## NPR3 (Atrial natriuretic peptide receptor 3), Homo sapiens [P17342]

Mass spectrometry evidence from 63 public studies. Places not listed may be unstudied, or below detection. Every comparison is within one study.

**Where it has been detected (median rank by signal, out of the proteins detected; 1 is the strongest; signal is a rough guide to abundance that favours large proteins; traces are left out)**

iPSC-derived endothelial cells: no. 1500 of 6700 (1 study)
right atrium: no. 1400 of 5300 (1 study)
bone marrow stromal cells: no. 1000 of 2800 (2 studies, 480 to 1600)
D283 Med cells: no. 2100 of 9600 (1 study)
TEX cells: no. 1800 of 6800 (1 study)
iPSC-derived cardioids: no. 1500 of 4600 (1 study)
sperm: no. 1500 of 4500 (4 studies, 1100 to 2500)
bone marrow mesenchymal stromal cells: no. 1700 of 4800 (2 studies, 500 to 2900)
granulosa cells: no. 1600 of 4000 (2 studies, 1200 to 2000)
midbrain organoids: no. 2000 of 6300 (1 study)
subcutaneous adipose tissue: no. 1600 of 3900 (1 study)
urine: no. 1200 of 2200 (5 studies, 460 to 1800)
KURAMOCHI cells: no. 1900 of 5100 (1 study)
semen: no. 1200 of 1800 (1 study)
NIH:OVCAR-3 cells: no. 2200 of 4900 (1 study)
ME-1 cells: no. 2500 of 5800 (1 study)
mesenchymal stem cells: no. 2800 of 7500 (1 study)
osteoblasts: no. 3000 of 7100 (1 study)
BT-549 cells: no. 3300 of 7500 (1 study)
synovial fibroblasts: no. 3000 of 6000 (1 study)
mobilized peripheral blood CD34+ cells: no. 3700 of 8300 (1 study)
liver: no. 2800 of 4700 (2 studies, 2500 to 3100)
OVCAR-3 cells: no. 4000 of 8700 (2 studies, 1500 to 6400)
placenta barrier model: no. 3600 of 7000 (1 study)
astrocytes: no. 3400 of 5600 (1 study)
CD34+ hematopoietic stem/progenitor cells: no. 3900 of 7000 (1 study)
KBM-7 cells: no. 4200 of 7500 (1 study)
pancreatic tumor: no. 4600 of 8200 (2 studies, 4000 to 5100)
anterior lens capsule: no. 3800 of 5500 (1 study)
hepatic stellate cells: no. 4200 of 6400 (1 study)
valve interstitial cells: no. 5100 of 7600 (1 study)
T-REx-293 cells: no. 5600 of 8900 (1 study)
IMR-90 cells: no. 5200 of 7500 (1 study)
lentoid bodies: no. 5900 of 8700 (1 study)

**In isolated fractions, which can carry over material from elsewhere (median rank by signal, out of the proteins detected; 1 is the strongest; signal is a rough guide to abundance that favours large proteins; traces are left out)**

stem cells from human exfoliated deciduous teeth, culture medium: no. 380 of 2100 (1 study)
urine, extracellular vesicles: no. 560 of 2200 (2 studies, 400 to 720)
pancreatic stellate cells, cell surface: no. 510 of 1800 (1 study)

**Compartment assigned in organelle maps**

plasma membrane: SGBS preadipocytes

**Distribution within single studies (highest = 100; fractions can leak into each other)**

HCC1187 cells 100, HCC1569 cells 32, HCC70 cells 30, BT-549 cells 21, down to MCF7 cells 7
MDA-MB-157 cells 100, HCC38 cells 69, HCC1143 cells 25, MCF7 cells 22, down to CAL-51 cells 8
HCC1599 cells 100, HCC2157 cells 15, HCC1937 cells 15, MDA-MB-453 cells 14, down to MDA-MB-231 cells 11
ME-1 cells 100, Kasumi-1 cells 6
KURAMOCHI cells 100, NIH:OVCAR-3 cells 75

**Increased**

doxycycline-induced EWSR1-FLI1 knockdown vs untreated — human A673 Ewing sarcoma cells with doxycycline-inducible EWSR1-FLI1 shRNA — 2.2× (n=3)
TGS1 knockdown vs control shRNA — human acute myeloid leukaemia cells — quantified only in TGS1 knockdown (n=3)
DMAG-17 (3 days) vs untreated — proliferative early-passage human IMR90 lung fibroblasts — 4.3× (n=3)
iPSC-derived endothelial cells (day 21) vs undifferentiated iPSCs — human iPSC-derived endothelial cells vs human induced pluripotent stem cells — quantified only in iEC (n=3)
48 h after enzymatic dissociation vs undissociated monolayer — human induced pluripotent stem cell-derived retinal pigment epithelium monolayers — 1.8× (n=3)
day 60 vs day 40 — intact dorsal forebrain-enriched telencephalic organoids grown from human H9 embryonic stem cells — 2.7× (n=3)

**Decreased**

SARS-CoV-2 infection (24 h) vs uninfected — human A549-ACE2 cells — 1.8× (n=2)
20 µM E2 vs untreated — human BT474 breast cancer cells — 4× (n=4)
Torin2 (24 h) vs DMSO — human HMC3 microglial cells — 1.7× (n=3)
replicative senescent vs proliferative — total lysate of human IMR90 lung fibroblasts — 1.7× (n=4)
serum starvation (0.01% FBS, 1 day) vs complete medium — proliferative early-passage human IMR90 lung fibroblasts — 3× (n=3)
hydrogen peroxide (2 h, lysed 24 h later) vs untreated — proliferative early-passage human IMR90 lung fibroblasts — 1.5× (n=3)
replicative senescence vs proliferative, both treated with 8 uM Bortezomib for 4 h — human IMR90 lung fibroblasts — 1.9× (n=4)
iPSC 201B7 vs parental dermal fibroblasts — human induced pluripotent stem cells 201B7 vs human dermal fibroblasts HDF1388 in culture — quantified only in Fibroblasts (n=3)
large cell carcinoma vs adenocarcinoma — early-stage non-small cell lung cancer tumours — 1.5× (n=22)
doxycycline-induced expanded PABPN1 (Ala16) vs vehicle — cytosolic fraction of human MB135 myoblasts with inducible PABPN1 Ala16 — 1.8× (n=3)
long-term estrogen-deprived (LTED) cells in their own estrogen-free medium vs parental cells in normal medium — human MCF7 breast cancer cells — quantified only in parental (n=3)
tamoxifen-resistant (TAMR) cells with 4-hydroxytamoxifen vs parental cells in normal medium — human MCF7 breast cancer cells — 1.9× (n=3)
β-boswellic acid (50 µM, 48 h) vs untreated — human PC-3 prostate cancer cells — 1.8× (n=3)
doxycycline-induced EWSR1-FLI1 knockdown vs untreated — human RD-ES Ewing sarcoma cells with doxycycline-inducible EWSR1-FLI1 shRNA — 5× (n=3)
10 µM TBBPA vs DMSO (8 days) — in vitro differentiated human SGBS adipocytes — 2.7× (n=4)
10 µM TCBPA vs DMSO (8 days) — in vitro differentiated human SGBS adipocytes — 2.6× (n=4)
recipients 4 weeks after transplantation vs donors before transplantation — urine of people in living kidney transplantation — 1.7× (n=23)

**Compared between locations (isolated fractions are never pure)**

KURAMOCHI vs OVSAHO cells — Homo sapiens — quantified only in KURAMOCHI (n=6)
KURAMOCHI vs CAOV3 cells — Homo sapiens — quantified only in KURAMOCHI (n=6)